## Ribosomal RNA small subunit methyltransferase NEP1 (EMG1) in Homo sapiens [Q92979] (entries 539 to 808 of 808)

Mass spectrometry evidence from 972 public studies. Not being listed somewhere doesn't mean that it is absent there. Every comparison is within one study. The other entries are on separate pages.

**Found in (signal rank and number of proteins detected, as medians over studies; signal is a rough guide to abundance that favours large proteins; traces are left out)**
HFFF2 cells (Homo sapiens with Human betaherpesvirus 5)	no. 4500 of 6800 (1 study)
pericytes (Homo sapiens with Human immunodeficiency virus 1 with Severe acute respiratory syndrome coronavirus 2)	no. 4400 of 6500 (1 study)
valve interstitial cells	no. 4800 of 7600 (1 study)
pericytes (Homo sapiens with Severe acute respiratory syndrome coronavirus 2)	no. 4400 of 6500 (1 study)
iPSC-derived dopaminergic neurons	no. 5200 of 8800 (1 study)
head and neck squamous cell carcinoma tumor	no. 5300 of 9200 (1 study)
iPSC-derived retinal pigment epithelium	no. 4900 of 7600 (1 study)
synovial membrane	no. 4800 of 7000 (1 study)
fibroblasts (Homo sapiens with Murine respirovirus)	no. 5100 of 7300 (1 study)
SEM cells	no. 5400 of 8100 (1 study)
prefrontal cortex	no. 5900 of 8500 (1 study)

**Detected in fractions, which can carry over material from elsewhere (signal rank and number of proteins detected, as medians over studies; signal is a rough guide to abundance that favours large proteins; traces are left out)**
HEK293 cells, nucleus	no. 130 of 1200 (1 study)
SU-DHL-5 cells, chromatin	no. 230 of 3400 (1 study)
HEK293F cells, nucleus	no. 300 of 5100 (1 study)
HEK293 cells, Sarkosyl-soluble fraction	no. 280 of 3300 (1 study)
HEK293 cells, chromatin	no. 320 of 4500 (1 study)
foreskin fibroblasts, nucleus	no. 340 of 4500 (1 study)
BEAS-2B cells, nucleus	no. 330 of 3600 (1 study)
U2OS cells, nucleus	no. 320 of 3100 (1 study)
U2OS cells, chromatin	no. 370 of 3600 (2 studies, 92 to 640)
naive pluripotent stem cells, chromatin	no. 480 of 5600 (1 study)
HL-60 cells, nucleus	no. 280 of 1900 (1 study)
RPE1 cells, chromatin	no. 470 of 4600 (1 study)
U2OS cells, microtubule-enriched residue	no. 410 of 2800 (1 study)
HCT116 cells, nucleoli	no. 260 of 970 (1 study)
KBM-7 cells, chromatin	no. 500 of 3200 (1 study)
HCT116 cells, nucleus	no. 520 of 3100 (4 studies, 240 to 790)
Jurkat cells, nucleus	no. 420 of 1900 (1 study)
HEK293F cells, sucrose cushion pellet	no. 490 of 2000 (1 study)
iPSC-derived cardiac fibroblast matrix, decellularized extracellular matrix	no. 980 of 5700 (1 study)
IMR-90 cells, insoluble fraction	no. 1200 of 7300 (1 study)
HEK293 cells, nucleoplasm	no. 900 of 4000 (1 study)
Jurkat cells, extracellular vesicles	no. 900 of 3600 (1 study)
HEK293T cells, microsomes	no. 1300 of 6400 (1 study)
HEK293F cells, cytoplasm	no. 1200 of 5700 (1 study)
Huh7 cells, nucleus	no. 1100 of 4200 (1 study)
fibroblasts, nucleus	no. 1400 of 6600 (1 study)
fibroblasts, nucleus (Homo sapiens with Murine respirovirus)	no. 1400 of 6600 (1 study)
A549 cells, early endosomes (Homo sapiens with Influenza A virus)	no. 1500 of 7400 (1 study)
MDA-MB-231 cells, nucleus	no. 1200 of 4600 (1 study)
LS1034 cells, culture medium	no. 1500 of 5700 (1 study)
A549 cells, late endosomes (Homo sapiens with Influenza A virus)	no. 1900 of 7200 (1 study)

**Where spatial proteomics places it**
nucleus	U2OS cells, NCI-H1568 cells, NCI-H1975 cells, NCI-H2009 cells, NCI-H727 cells, Flp-In 293 cells, iNeurons, CFBE41o- cells
nucleolus	HEK293 cells, HCT116 cells

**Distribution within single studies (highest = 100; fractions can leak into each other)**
biliary tract cancer cell lines 100, autonomic ganglia cancer cell lines 75, upper aerodigestive tract cancer cell lines 73, pleura cancer cell lines 72, down to breast cancer cell lines 43
HCC2157 cells 100, MDA-MB-231 cells 72, BT-549 cells 70, HCC1599 cells 69, down to MDA-MB-453 cells 53
induced pluripotent stem cells 100, embryoid bodies 69, foreskin fibroblasts 46
ACHN cells 100, Caki-1 cells 88, ECRF24 cells 71, A-498 cells 55, down to Caki-2 cells 49
THP-1 cells 100, SIG-M5 cells 99, PL-21 cells 98, HEL92.1.7 cells 92, down to SET-2 cells 37
A375 cells 100, SK-MEL-3 cells 95, SK-MEL-1 cells 93, SH-4 cells 67, down to RPMI-7951 cells 50
KYSE-270 cells 100, SU.86.86 cells 82, TT cells 26, COR-L24 cells 15
2102Ep cells 100, embryonic stem cells 20, foreskin fibroblasts 4
induced pluripotent stem cells 100, HUVEC 25, iPSC-derived endothelial cells 24
HCT116 cells 100, U2OS cells 63, HEK293T cells 55, RPE1 cells 42
HLE cells 100, HuH-6 cells 81, HLF cells 74, PLC/PRF/5 cells 69, down to SNU-387 cells 23
LPS141 cells 100, BLM cells 81, NCI-H2030 cells 69, SK-MEL-147 cells 66, down to MCF7 cells 31
Panc 10.05 cells 100, HPAC cells 61, MIA PaCa-2 cells 60, AsPC-1 cells 37, down to PANC-1 cells 34
HLE cells 100, Huh-6 cells 81, HLF cells 74, PLC/PRF/5 cells 69, down to SNU-387 cells 23
NCI-H23 cells culture medium 100, NCI-H1437 cells culture medium 39, NCI-H1975 cells culture medium 36
astrocytes 100, GIN28 cells 88, GIN8 cells 64, GIN31 cells 50
A2780 cells 100, JHOC-5 cells 99, ES-2 cells 98, CaOV3 cells 78, down to KURAMOCHI cells 22
fractions of neural stem cells: nucleus 100, whole 49, cytosol 36
fractions of HEK293T cells: microsomes 100, whole 83, REEP5-positive ER membrane vesicles 54
fractions of HEK293T cells: microsomes 100, whole 64, SEC61b-positive ER membrane vesicles 31
fractions of MDA-MB-231 cells: small extracellular vesicles 100, blebbisomes 31, large extracellular vesicles 29, motile vesicles 13

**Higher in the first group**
EBV infection (2 days) vs uninfected — primary B cells isolated from human peripheral blood and cultured — 1.4x (n=3)
EBV infection (4 days) vs uninfected — primary B cells isolated from human peripheral blood and cultured — 1.5x (n=3)
EBV infection (7 days) vs uninfected — primary B cells isolated from human peripheral blood and cultured — 1.3x (n=3)
50 µM morphine (24 h) vs untreated — extracellular vesicles released by primary human brain microvascular endothelial cells grown in culture — 2.1x (n=3)
100 µM morphine (24 h) vs untreated — extracellular vesicles released by primary human brain microvascular endothelial cells grown in culture — 2x (n=3)
3D culture vs 2D culture — human C3A hepatocellular carcinoma cells — 1.6x (n=3)
TNFa-mix vs untreated — human Caco-2 cells — 1.8x (n=6)
48 h after BCR stimulation vs before stimulation — primary chronic lymphocytic leukemia B cells from peripheral blood of patients, cultured ex vivo — 1.7x (n=6)
96 h after BCR stimulation vs before stimulation — primary chronic lymphocytic leukemia B cells from peripheral blood of patients, cultured ex vivo — 1.8x (n=6)
primary colorectal cancer tumour vs normal colon tissue — formalin-fixed paraffin-embedded tissue from colorectal cancer patients — 2.6x (n=16)
colorectal cancer tumor vs adjacent normal tissue — colon tissue from colorectal cancer patients — 2.2x (n=45)
invasive carcinoma vs FOXJ1-negative epithelium — laser-microdissected epithelial cells from human fallopian tube lesions and high-grade serous carcinoma — 1.7x (n=6)
cPDS vs untreated — human HEK293T cells — 1.5x (n=5)
MG132 vs DMSO in cysteine-free medium — human HEK293T cells — 2x (n=4)
MLN4924 vs DMSO in cysteine-free medium — human HEK293T cells — 1.7x (n=4)
PNPLA3-I148M vs wild-type PNPLA3, both treated with oleic acid for 16 h — human Hep3B hepatoma cells with endogenous PNPLA3 (HiBiT-tagged) — 1.3x (n=8)
HCMV infection (48 h) vs mock, in wild-type cells — human HFF-1 foreskin fibroblasts — 1.8x (n=4)
HCMV infection (48 h) vs mock, in ZAP knockout cells — human HFF-1 foreskin fibroblasts — 1.9x (n=4)
50 µM mitragynine (24 h) vs DMSO vehicle — human HT-29 colorectal adenocarcinoma cells — 1.6x (n=5)
iPSC 201B7 vs parental dermal fibroblasts — human induced pluripotent stem cells 201B7 vs human dermal fibroblasts HDF1388 in culture — 3.3x (n=3)
passage 0 vs day 17 of differentiation — human induced pluripotent stem cells differentiated into keratinocytes in culture — 1.6x (n=5)
activation for 6 h vs unstimulated — human Jurkat T cells — 1.5x (n=3)
chronic BRAF-inhibitor resistant vs parental, both DMSO-treated — human K029A melanoma cells — 1.4x (n=3)
imatinib-resistant ImR vs parental K562, both drug-free — human K562 chronic myeloid leukemia cells and their imatinib-resistant derivative ImR — 1.4x (n=4)
liver metastasis vs normal adjacent colon mucosa — liver tissue of patients with metastatic colorectal cancer vs colon tissue of patients with metastatic colorectal cancer — 2.2x (n=4)
lung tumor vs normal tumor-adjacent tissue — lung tissue of non-small cell lung cancer patients — 1.6x (n=25)
squamous cell carcinoma vs adenocarcinoma — primary non-small cell lung tumours from patients — 1.7x (n=24)
co-culture with neural progenitor cells vs spheroids alone — human MCF-7 breast cancer cells FACS-sorted from 3D spheroids — 1.5x (n=4)
tamoxifen-resistant (TAMR) vs parental, both serum-starved and unstimulated — human MCF7 breast cancer cells — 1.8x (n=3)
tamoxifen-resistant (TAMR) cells with 4-hydroxytamoxifen vs parental cells in normal medium — human MCF7 breast cancer cells — 1.6x (n=3)
100 nM crenolanib vs DMSO control — extracellular vesicles secreted by human MOLM-14 acute myeloid leukemia cells — 1.4x (n=3)
10 nM crenolanib plus 50 nM HPI-1 vs DMSO control — extracellular vesicles secreted by human MOLM-14 acute myeloid leukemia cells — 1.4x (n=3)
pancreatoblastoma vs acinar cell carcinoma — formalin-fixed paraffin-embedded pancreas tissue from people — 1.7x (n=10)
signet ring carcinoma cells vs non-cancerous epithelial cells — laser-microdissected cells from formalin-fixed prostate tissue of a patient with signet ring cell carcinoma — 1.8x (n=3)
48 h after enzymatic dissociation vs undissociated monolayer — human induced pluripotent stem cell-derived retinal pigment epithelium monolayers — 1.5x (n=3)
10 µM TBBPA vs DMSO (8 days) — in vitro differentiated human SGBS adipocytes — 2.1x (n=4)
chronic vs acute stimulation at day 6 — in vitro stimulated primary human T cells — 2.6x (n=3)
32 °C vs 37 °C in non-silencing control cells — human U-2 OS osteosarcoma cells — 1.6x (n=4)
H2O2 (60 min) vs untreated — chromatin fraction of human U2OS cells — 2.2x (n=4)
TNF plus Smac mimetic (7 h) vs untreated — culture supernatant of human U937 cells — quantified only in apoptosis 7h (n=4)
TNF plus Smac mimetic plus IDN-6556 (7 h) vs untreated — culture supernatant of human U937 cells — quantified only in necroptosis 7h (n=4)

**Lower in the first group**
6 Gy irradiation (48 h) vs untreated, in PBRM1 knockout cells — human 1BR3-hTERT immortalized fibroblasts — 1.4x (n=2)
PR8 wild-type influenza A virus infection vs mock — human A549 cells — 1.6x (n=6)
PR8 virus with NS1 F103/M106 infection vs mock — human A549 cells — 1.6x (n=6)
osteogenic induction for 14 days vs growth medium (day 0), mock control cells — human ASC/TERT1 adipose-derived mesenchymal stem cells carrying an empty vector — 1.5x (n=3)
osteogenic induction for 14 days vs growth medium (day 0), control shRNA cells — human ASC/TERT1 adipose-derived mesenchymal stem cells carrying a control shRNA vector — 1.6x (n=3)
7 days storage vs immediate processing, citrate tube — large extracellular vesicles isolated from blood plasma of healthy adults — 29x (n=3)
BT-549 triple-negative breast cancer cells vs non-tumorigenic MCF-10A cells — human BT-549 breast cancer cells vs human MCF-10A breast epithelial cells — 1.9x (n=9)
differentiated cells vs stem cells — differentiated epithelial cells of human colon organoids grown in vitro vs stem cells of human colon organoids grown in vitro — 1.6x (n=3)
1% O2 vs 20% O2 for 7 days — primary human coronary artery endothelial cells cultured for 7 days — 1.6x (n=5)
cortical organoids (IDMA medium) vs undifferentiated iPSCs — 10-week cortical organoids differentiated from human induced pluripotent stem cells vs human induced pluripotent stem cells (UCLiOO017-A-1 line) — 4.1x (n=3)
cortical organoids (BrainPhys medium) vs undifferentiated iPSCs — 10-week cortical organoids differentiated from human induced pluripotent stem cells vs human induced pluripotent stem cells (UCLiOO017-A-1 line) — 2.6x (n=3)
STM METTL3 inhibitor vs DMSO — cultured human cells — 1.5x (n=4)
14 days of differentiation (PBS) vs undifferentiated — human neural stem cells differentiated in culture for 14 days vs human neural stem cells in culture — 2x (n=3)
embryoid bodies vs iPSCs — embryoid bodies differentiated from human hi12 iPSCs vs human hi12 induced pluripotent stem cells — 1.5x (n=3)
embryoid body differentiation vs undifferentiated stem cells — embryoid bodies differentiated from human HS980 embryonic stem cells vs human HS980 embryonic stem cells — 1.4x (n=3)
polychromatophilic stage vs late basophilic stage — FACS-sorted erythroid cells from in vitro differentiation of human CD34+ hematopoietic stem and progenitor cells — 1.5x (n=4)
orthochromatic stage vs polychromatophilic stage — FACS-sorted erythroid cells from in vitro differentiation of human CD34+ hematopoietic stem and progenitor cells — 1.8x (n=4)
5 µM FRB44 vs untreated — patient-derived GNS166 glioma stem cells cultured as adherent neural stem cell cultures — 2x (n=4)
5 µM FRB56 vs untreated — patient-derived GNS166 glioma stem cells cultured as adherent neural stem cell cultures — 2x (n=4)
gefitinib-resistant HCC827/GR vs parental HCC827 — human HCC827 lung adenocarcinoma cells — 2x (n=3)
TGFB1 (10 ng/mL, 48 h) vs untreated — human HCCLM3 hepatocellular carcinoma cells — 1.6x (n=3)
dTAG ligand treatment vs untreated — human HCT116 cells with dTAG-tagged Symplekin — 2.8x (n=4)
heat shock vs control — crude chromatin fraction of human HEK293 cells — 2.9x (n=3)
heat shock followed by recovery vs control — crude chromatin fraction of human HEK293 cells — 2.7x (n=3)
chronic heat stress 39 °C for 4 days vs 37 °C, wild type — human HEK293T cells — 1.6x (n=3)
chronic heat stress 39 °C for 4 days vs 37 °C, Hsp90α knockout — human HEK293T cells — 2.5x (n=3)
chronic heat stress 39 °C for 4 days vs 37 °C, Hsp90β knockout — human HEK293T cells — 2.5x (n=3)
MARCHF6 knockout vs non-targeting control — human HEK293T cells — 1.3x (n=3)
day 11 vs day 7 of culture — human hematopoietic stem cells cultured ex vivo — 1.9x (n=4)
day 12 of hepatogenic differentiation vs day 0 undifferentiated — human induced pluripotent stem cells undergoing hepatogenic differentiation — 4.2x (n=4)
miR-940 overexpression vs control pre-miR transfection — human HT-1080 fibrosarcoma cells — 1.8x (n=4)
ionizing radiation-induced senescence vs proliferating cells — human hTERT RPE-1 retinal pigment epithelial cells — 4x (n=4)
day 7 vs day 0 of differentiation — human imBMEP-A immortalized bone marrow erythroid progenitor cells — 11x (n=8)
replicative senescent vs proliferative — NP-40-soluble fraction of human IMR90 lung fibroblasts — 1.6x (n=4)
induced hepatocytes vs iPSCs, both control — induced hepatocytes differentiated from human iPSCs in culture vs human induced pluripotent stem cells — 2.2x (n=5)
Ngn2-induced neurons (18 days) vs hiPSCs — human hiPSC-derived Ngn2-induced neurons vs human hiPSCs — 5.9x (n=2)
differentiation time point 10 vs time point 1 — human iPSC-derived NGN2-induced glutamatergic neurons — 3.3x (n=2)
day 1 vs day 0 of neuronal differentiation — H9 human embryonic stem cells differentiating into induced neurons by NGN2 induction — 1.4x (n=2)
day 2 vs day 0 of neuronal differentiation — H9 human embryonic stem cells differentiating into induced neurons by NGN2 induction — 2.1x (n=2)
day 4 vs day 0 of neuronal differentiation — H9 human embryonic stem cells differentiating into induced neurons by NGN2 induction — 2.4x (n=2)
day 6 vs day 0 of neuronal differentiation — H9 human embryonic stem cells differentiating into induced neurons by NGN2 induction — 2.8x (n=2); this study has 3 more such comparisons
9 days of differentiation vs undifferentiated iPSCs — human iPSC-derived NGN2-induced glial-free excitatory neurons (igNeurons) differentiated from iPSCs — 4.3x (n=3)
day 40 neurons vs undifferentiated iPSCs — human iPSC-derived NGN2-induced glial-free excitatory neurons (igNeurons) differentiated from iPSCs — quantified only in iPSC day 0 (n=3)
day 7 of neuronal induction vs undifferentiated iPSCs — human iPSC-derived cells carrying doxycycline-inducible NGN2, cultured feeder-free — 3.7x (n=3)
day 14 of neuronal induction vs undifferentiated iPSCs — human iPSC-derived cells carrying doxycycline-inducible NGN2, cultured feeder-free — 4.1x (n=3)
iPSC-derived endothelial cells (day 21) vs undifferentiated iPSCs — human iPSC-derived endothelial cells vs human induced pluripotent stem cells — 3.2x (n=3)
day 17 of differentiation vs day 0 — human induced pluripotent stem cells differentiated into keratinocytes in culture — 2.8x (n=5)
day 3 of neuronal differentiation vs undifferentiated iPSCs — human KOLF2.1J iPSCs differentiated into neurons in culture — 1.6x (n=5)
day 7 of neuronal differentiation vs undifferentiated iPSCs — human KOLF2.1J iPSCs differentiated into neurons in culture — 2.8x (n=5)
day 10 of neuronal differentiation vs undifferentiated iPSCs — human KOLF2.1J iPSCs differentiated into neurons in culture — 3.9x (n=5)
day 14 of neuronal differentiation vs undifferentiated iPSCs — human KOLF2.1J iPSCs differentiated into neurons in culture — 4.8x (n=5); this study has 2 more such comparisons
day 9 of differentiation vs day 0 iPSCs — human Ff-I01 iPSCs differentiated into hepatocyte-like cells in 2D culture — 1.4x (n=3)
day 11 of differentiation vs day 0 iPSCs — human Ff-I01 iPSCs differentiated into hepatocyte-like cells in 2D culture — 1.5x (n=3)
day 13 of differentiation vs day 0 iPSCs — human Ff-I01 iPSCs differentiated into hepatocyte-like cells in 2D culture — 1.6x (n=3)
day 17 of differentiation vs day 0 iPSCs — human Ff-I01 iPSCs differentiated into hepatocyte-like cells in 2D culture — 1.7x (n=2)
day 21 of differentiation vs day 0 iPSCs — human Ff-I01 iPSCs differentiated into hepatocyte-like cells in 2D culture — 2x (n=3)
apical-out suspension culture vs Matrigel culture, both in differentiation medium for 6 days — human jejunal enteroids derived from adult stem cells — 3.5x (n=4)
ATP6V1E1 knockdown vs non-targeting control — lysosomes isolated by Lyso-IP from human K562 CRISPRi cells (total lysosomal extract) — 2.1x (n=3)
differentiation day 1 (24 h) vs proliferating myoblasts (day -1) — immortalized human KM155C25 skeletal muscle satellite cells — 1.4x (n=3)
differentiation day 3 (72 h) vs proliferating myoblasts (day -1) — immortalized human KM155C25 skeletal muscle satellite cells — 1.3x (n=3)
differentiation day 4 (96 h) vs proliferating myoblasts (day -1) — immortalized human KM155C25 skeletal muscle satellite cells — 1.4x (n=3)
hepatocellular carcinoma vs intrahepatic cholangiocarcinoma on normal liver — fresh-frozen tumour tissue from patients with liver or bile duct cancers — 1.9x (n=6)
10 nM R1881 vs ethanol vehicle — human LNCaP cells grown in charcoal-stripped serum medium — 1.7x (n=3)
day 15 of differentiation vs day 0, wild type — human LUHMES cells differentiated towards neurons in culture — 4.6x (n=3)
TGF-β1 (10 days) vs untreated — human MCF10A cells — 1.4x (n=2)
long-term estrogen-deprived (LTED) cells in their own estrogen-free medium vs parental cells in normal medium — human MCF7 breast cancer cells — 1.9x (n=3)
long-term estrogen deprivation vs parental regular medium — human MCF7 breast cancer cells — 2x (n=3)
palbociclib (7 days) vs DMSO, in serum-containing medium — human MDA-MB-231 breast cancer cells — 3.2x (n=2)
palbociclib (7 days) vs DMSO, serum-free medium for the last 24 h — human MDA-MB-231 breast cancer cells — 2.5x (n=3)
palbociclib (7 days) vs DMSO — serum-free culture medium of human MDA-MB-231 breast cancer cells — 1.8x (n=3)
MDA-MB-231 triple-negative breast cancer cells vs non-tumorigenic MCF-10A cells — human MDA-MB-231 breast cancer cells vs human MCF-10A breast epithelial cells — 2.4x (n=9)
radioresistant vs parental (radiosensitive) — human MDA-MB-231 triple-negative breast cancer cells — 1.9x (n=3)
PMA (96 h) vs untreated — human MO3.13 oligodendroglial cell line — 1.7x (n=3)
PMA vs untreated — human MO3.13 oligodendroglial cell line — 1.8x (n=3)
day 21 neural stem cells vs day 0 iPSCs — 3D neural stem cell spheroids derived from human SBAD2 iPSCs by neural induction vs human SBAD2 induced pluripotent stem cells — 2.3x (n=5)
RMC-7977 (168 h) vs DMSO — human PANC-1 pancreatic cancer cells — 1.7x (n=3)
500 nM brequinar (7 days) vs DMSO — human PaTu-8902 pancreatic cancer cells — 1.5x (n=3)
5 uM brequinar (7 days) vs DMSO — human PaTu-8902 pancreatic cancer cells — 2.1x (n=3)
5 uM brequinar (24 h) vs DMSO — human PaTu-8988T pancreatic cancer cells — 1.4x (n=3)
PC3 prostate cancer cells vs benign RWPE-1 cells, both in MEM — human PC3 prostate cancer cells vs human RWPE-1 benign prostate epithelial cells — 1.9x (n=3)
doxycycline-induced EWSR1-FLI1 knockdown vs untreated — human RD-ES Ewing sarcoma cells with doxycycline-inducible EWSR1-FLI1 shRNA — 1.9x (n=3)
day 3 vs day 0 of neuronal induction, 2D culture — human ReNcell neural stem cells differentiated into neurons — 2.7x (n=2)
day 8 vs day 0 of neuronal induction, 2D culture — human ReNcell neural stem cells differentiated into neurons — 3.6x (n=2)
day 18 vs day 0 of neuronal induction, 2D culture — human ReNcell neural stem cells differentiated into neurons — 3x (n=2)
day 3 vs day 0 of neuronal induction, 3D culture — human ReNcell neural stem cells differentiated into neurons — 1.9x (n=2)
day 8 vs day 0 of neuronal induction, 3D culture — human ReNcell neural stem cells differentiated into neurons — 1.3x (n=2)
palbociclib 6 days vs 2 days — human RPE1 cells arrested in G1 with palbociclib — 1.6x (n=3)
palbociclib alone (enlarged) vs palbociclib plus Torin1 for 6 days — human RPE1 cells arrested in G1 with palbociclib — 1.6x (n=3)
retinoic acid (7 days) vs vehicle — human SH-SY5Y neuroblastoma cells — 1.8x (n=3)
differentiated vs undifferentiated, wild type — human SH-SY5Y neuroblastoma cells — 2.4x (n=3)
retinoic acid then retinoic acid plus TPA in 10% FBS for 6 days vs undifferentiated — human SH-SY5Y neuroblastoma cells — 1.5x (n=3)
retinoic acid in 3% FBS for 6 days vs undifferentiated — human SH-SY5Y neuroblastoma cells — 1.6x (n=3)
retinoic acid then retinoic acid plus TPA in 3% FBS for 6 days vs undifferentiated — human SH-SY5Y neuroblastoma cells — 1.6x (n=3)
MZ1-resistant vs parental — human SUM159 breast cancer cells — 1.8x (n=4)
oxaliplatin vs untreated, both with scramble siRNA — human SW620 colorectal cancer cells — 6.2x (n=3)
oxaliplatin vs untreated, both with OGT knockdown — human SW620 colorectal cancer cells — 6.1x (n=3)
TNF plus cycloheximide (24 h) vs before treatment — culture supernatant of human THP-1 cells — 2.3x (n=4)
MVA infection (12 h) vs mock-infected (12 h) — PMA-differentiated human THP-1 macrophages — 1.4x (n=2)
MVA infection with cytosine arabinoside (12 h) vs mock-infected (12 h) — PMA-differentiated human THP-1 macrophages — 1.3x (n=2)
PMA-differentiated M0 macrophages vs undifferentiated THP-1 monocytes — PMA-differentiated human THP-1 macrophages vs human THP-1 cells — 2.3x (n=3)
2% DMSO vs N2B27 medium without DMSO — human naive pluripotent stem cells differentiated in 2D culture toward trophectoderm — 1.8x
temozolomide for 6 days vs untreated — human U251 glioblastoma cells under continuous temozolomide treatment — 2.6x (n=5)
temozolomide for 10 days vs untreated — human U251 glioblastoma cells under continuous temozolomide treatment — 1.8x (n=5)
aging vs control — human WI-38 fibroblast cells — 2.4x

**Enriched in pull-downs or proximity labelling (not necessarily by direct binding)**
anti-PP4C vs IgG, control shRNA — immunoprecipitates from human 59M ovarian cancer cells — 2.3x (n=3)
anti-PPP4R3B vs IgG, control shRNA — immunoprecipitates from human 59M ovarian cancer cells — 230x (n=3)
anti-PPP4R3B vs IgG, CT45 shRNA — immunoprecipitates from human 59M ovarian cancer cells — 160x (n=6)
GFP-ELOF1 pull-down vs GFP alone, untreated — GFP pull-downs from chromatin-enriched fractions of human cells — quantified only in ELOF1 (n=4)
GFP-ELOF1 pull-down vs GFP alone, after UV — GFP pull-downs from chromatin-enriched fractions of human cells — quantified only in ELOF1 UV (n=4)
mutant GFP-ELOF1 pull-down vs GFP alone, untreated — GFP pull-downs from chromatin-enriched fractions of human cells — quantified only in ELOF1 mutant (n=4)
mutant GFP-ELOF1 pull-down vs GFP alone, after UV — GFP pull-downs from chromatin-enriched fractions of human cells — quantified only in ELOF1 mutant UV (n=4)
SRBD1-HA pull-down vs parental cells without HA tag — anti-HA pull-downs from formaldehyde-crosslinked human HAP1 cells — 2.7x (n=4)
UTP4-GFP pull-down vs control — anti-GFP pull-downs from human HCT116 cells — 6.4x (n=3)
RPN11-tag pull-down vs untagged wild-type control, both crosslinked — streptavidin pull-downs from human HCT116 cells — 3x (n=2)
wild-type FUBI-eS30-StHA pull-down vs HASt-GFP pull-down — StrepTactin pull-downs from human HEK293 Flp-In T-REx cells — quantified only in FUBI-eS30 WT (n=3)
G73,74A FUBI-eS30-StHA pull-down vs HASt-GFP pull-down — StrepTactin pull-downs from human HEK293 Flp-In T-REx cells — quantified only in G73,74A mutant (n=3)
G74V FUBI-eS30-StHA pull-down vs HASt-GFP pull-down — StrepTactin pull-downs from human HEK293 Flp-In T-REx cells — quantified only in G74V mutant (n=3)
3xFLAG-PDCD11 pull-down vs empty FLAG vector, with non-targeting siRNA — anti-FLAG pull-downs from human HEK293T cells — 2.2x (n=3)
3xFLAG-RRP1B pull-down vs empty FLAG vector, with non-targeting siRNA — anti-FLAG pull-downs from human HEK293T cells — 2x (n=3)
ZBTB7A-GFP pull-down vs GFP alone — anti-GFP chromatin pull-downs from human HEK293T cells with doxycycline-induced GFP-tagged protein — quantified only in ZBTB7A-GFP (n=2)
lysosomal APEX2 (LAMP1) vs cytosolic APEX2 (NES) — streptavidin pull-downs of APEX2-biotinylated proteins from human HEK293T cells — 2.6x (n=3)
Flag-YTHDC1 pull-down vs empty vector pull-down — anti-FLAG pull-downs from human HEK293T cells — 4.2x (n=3)
FLAG-BAD pull-down vs empty vector pull-down — anti-FLAG pull-downs from human HKE3 colon cancer cells — 2.6x (n=6)
TRIM24 pull-down vs IgG — RIME pull-downs from human MCF-7 cells — quantified only in MCF-7 TRIM24 (n=4)
ERα pull-down vs IgG, both DMSO-treated — RIME pull-downs from human MCF-7 cells — quantified only in ER DMSO (n=4)
ERα pull-down vs IgG, both dTRIM24-treated — RIME pull-downs from human MCF-7 cells — quantified only in ER dTRIM24 (n=4)
anti-ER pull-down vs rabbit IgG, both DMSO-treated — RIME pull-downs from human MCF7 cells — 4.2x (n=4)
anti-ER pull-down vs rabbit IgG, both Nutlin-treated — RIME pull-downs from human MCF7 cells — 3.9x (n=4)
anti-PCGF6 pull-down vs rabbit IgG, DMSO-treated cells — RIME pull-downs from human OCI-Ly7 lymphoma cells — quantified only in PCGF6 DMSO (n=4)

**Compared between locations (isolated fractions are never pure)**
embryonal carcinoma cells vs foreskin fibroblasts — Homo sapiens — 23x higher (n=3)
blood outgrowth endothelial cells vs umbilical vein endothelial cells, both untreated — Homo sapiens — 2x lower (n=3)
cancer-associated fibroblasts vs cancer cell lines — Homo sapiens — 2.1x lower (n=3)
nucleus vs cytosol, resting cells — Homo sapiens CD4+ T cells — 5.1x higher (n=3)
isolated cerebral vessels vs bulk cortical tissue — cortical brain tissue of healthy adult humans — 11x higher (n=4)
nucleus vs cytoplasm in mock-infected cells — Homo sapiens cultured cells — 22x higher (n=4)
cultured fibroblasts vs cultured keratinocytes — Homo sapiens — 2.4x lower (n=5)
supermeres vs extracellular vesicle pellet, 2D culture — conditioned medium of human DiFi colorectal cancer cells — 8.7x lower (n=3)
embryonic stem cells vs foreskin fibroblasts — Homo sapiens — 4.5x higher (n=3)
FOXJ1-positive vs FOXJ1-negative epithelium — laser-microdissected epithelial cells from human fallopian tube lesions and high-grade serous carcinoma — 1.6x lower (n=25)
fibroblasts vs embryonic stem cells — Homo sapiens — 1.6x lower (n=3)
fibroblasts vs iPSCs — Homo sapiens — 2.1x lower (n=3)
foreskin fibroblasts vs H9 embryonic stem cells — Homo sapiens — 1.4x lower (n=3)
foreskin fibroblasts vs HS980 embryonic stem cells — Homo sapiens — 1.5x lower (n=3)
nuclear vs cytoplasmic fraction, mock-infected — Homo sapiens foreskin fibroblasts — 27x higher (n=3)
HCT116 vs HCT15 cells, both with BSA vehicle — Homo sapiens — 2x higher (n=6)
nuclear fraction vs cytoplasmic fraction — Homo sapiens HEK293F cells — 5.5x higher (n=4)
microsomes vs cell lysate — human HEK293T cells expressing cleavable epitope-tagged SEC61b — 1.4x higher (n=3)
HLE cells vs PH5CH hepatocytes — Homo sapiens — 2.5x higher (n=3)
HUVECs vs iPSCs — Homo sapiens — 3x lower (n=3)
neurites vs somata, wild-type ZNF804A — Homo sapiens iPSC-derived cortical neurons — 4.6x lower (n=5)
KURAMOCHI vs OVSAHO cells — Homo sapiens — 2.2x lower (n=6)
KURAMOCHI vs NIHOVCAR3 cells — Homo sapiens — 2.6x lower (n=6)
KURAMOCHI vs CAOV3 cells — Homo sapiens — 3.6x lower (n=6)
CD44-negative GLAST-negative oligodendrocyte-like cells vs CD44-positive GLAST-positive astrocyte-like cells — sorted cells of the IDH1-mutant astrocytoma-derived line LGG275 after growth factor withdrawal — 1.9x higher (n=3)
liver sinusoidal endothelial cells vs hepatocytes — Homo sapiens — 6.3x higher (n=3)
MCF-7 vs HEK293 cells — Homo sapiens — 1.9x lower (n=3)
MoVes vs small EVs — extracellular vesicles from human MDA-MB-231 breast cancer cells — 7x lower (n=3)
nucleus vs whole cell input — human neural stem cells — 2x higher (n=4)
nucleus vs cytosol — human neural stem cells — 2.8x higher (n=4)
hSYN1::dTomato+ neurons vs SOX2::EGFP+ progenitors at day 40 — Homo sapiens — 1.6x lower (n=3)

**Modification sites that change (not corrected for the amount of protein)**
K154 acetylation (Q92979): HDAC3 knockout with catalytically inactive HDAC3 vs wild type — human HAP1 cells — 1.4x higher (n=3)
K59 acetylation (Q92979): HDAC3 knockout with catalytically inactive HDAC3 vs wild type — human HAP1 cells — 2.2x higher (n=3)
S14 phosphorylation (Q92979): copanlisib plus subasumstat (24 h) vs vehicle control (24 h) — human pancreatic ductal adenocarcinoma cells — 1.4x lower (n=3)
S5 phosphorylation (Q92979): LB-100 (4 µM, 12 h) vs untreated — human SW-480 colorectal adenocarcinoma cells — 2.1x higher (n=4)